# Uncharacterized protein (EOGT), Cavia porcellus

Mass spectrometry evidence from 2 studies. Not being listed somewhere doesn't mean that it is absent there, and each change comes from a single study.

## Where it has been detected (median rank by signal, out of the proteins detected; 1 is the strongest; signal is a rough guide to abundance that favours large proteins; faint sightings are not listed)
• choroid | rank 2800 of 6700 (1 study)
• sclera | rank 4100 of 6100 (1 study)

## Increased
• left ventricle free wall of guinea pig hearts | aortic constriction plus isoproterenol heart failure vs sham control | 1.8-fold (n=4)